Protein composition of crude honeybee (Apis mellifera) venom from Gökçeada, Türkiye

Crude venom was collected from Apis mellifera colonies on the island of Gökçeada in the northern Aegean. It was digested with trypsin and analysed by label-free LC–MS/MS. Bee venom is mostly melittin, a pore-forming peptide, with phospholipase A2, the Api m 6 allergen and several small peptides making up most of the rest. Replicates are repeated injections of one venom sample.

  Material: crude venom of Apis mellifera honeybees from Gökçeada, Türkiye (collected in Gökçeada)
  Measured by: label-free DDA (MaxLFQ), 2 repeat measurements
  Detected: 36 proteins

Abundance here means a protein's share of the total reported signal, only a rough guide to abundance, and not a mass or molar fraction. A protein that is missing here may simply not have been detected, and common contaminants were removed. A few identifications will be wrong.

  MELT – Melittin — 66%
  P00630 – Phospholipase A2 — 20%
  P83563 – Allergen Api m 6.03 / Api m 6.04 — 7.1%
  P01499 – Mast cell degranulating peptide — 3.2%
  P02852 – Secapin — 1.1%
  Q5BLY4 – Icarapin-like — 0.37%
  406146 – Hyaluronidase — 0.31%
  Pvf1 – PVF1 variant 1 — 0.31%
  P56587 – Tertiapin — 0.21%
  P01500 – Apamin — 0.11%, seen in 1 of 2
  Mrjp9 – Major royal jelly protein 9 — 0.1%
  C0HLU0 – Secapin-1 — 0.08%
  LOC724436 – Phospholipase A2-like — 0.078%
  LOC408600 – Nucleobindin-2 — 0.035%
  100577847 – Uncharacterized protein LOC100577847 isoform X1 — 0.034%
  B2D0J5 – Venom carboxylesterase-6 — 0.033%
  Q08169 – Hyaluronidase — 0.033%, seen in 1 of 2
  Ppib – Peptidyl-prolyl cis-trans isomerase — 0.028%
  LOC100577054 – Uncharacterized protein LOC100577054 isoform X1 — 0.022%, seen in 1 of 2
  H9KQJ7 – Omega-conotoxin-like protein 1 — 0.021%, seen in 1 of 2
  409790 – Multiple coagulation factor deficiency protein 2 homolog — 0.017%
  B2D0J4 – Venom dipeptidyl peptidase 4 — 0.015%
  408851 – Cysteine proteinase CG12163 isoform X1 — 0.015%
  Q5BLY5 – Venom acid phosphatase Acph-1 — 0.014%, seen in 1 of 2
  LOC102655788 – Uncharacterized protein LOC102655788 — 0.011%
  550671 – CLIP domain-containing serine protease — 0.0076%, seen in 1 of 2
  C9WMM5 – Venom serine carboxypeptidase — 0.0076%
  408808 – Prosaposin isoform X1 — 0.0071%, seen in 1 of 2
  P56682 – Chymotrypsin inhibitor — 0.0055%, seen in 1 of 2
  A0A8U1DIW2 – Uncharacterized protein — 0.0048%, seen in 1 of 2
  Mrjp8 – Major royal jelly protein 8 — 0.0036%, seen in 1 of 2
  LOC724644 – Uncharacterized protein LOC724644 — 0.0036%, seen in 1 of 2
  LOC725661 – Uncharacterized protein LOC725661 — 0.0033%, seen in 1 of 2
  LOC552223 – DnaJ homolog shv — 0.0027%, seen in 1 of 2
  LOC412898 – peptidylglycine monooxygenase — 0.0027%, seen in 1 of 2
  Obp14 – Odorant binding protein 14 precursor — 0.0023%, seen in 1 of 2

Melittin and phospholipase A2 together make up most of the signal. The small neuroactive peptides mast cell degranulating peptide, tertiapin and apamin are all detected, along with the spreading factor hyaluronidase. Intensity estimates for short peptides that yield few tryptic fragments should be read with caution.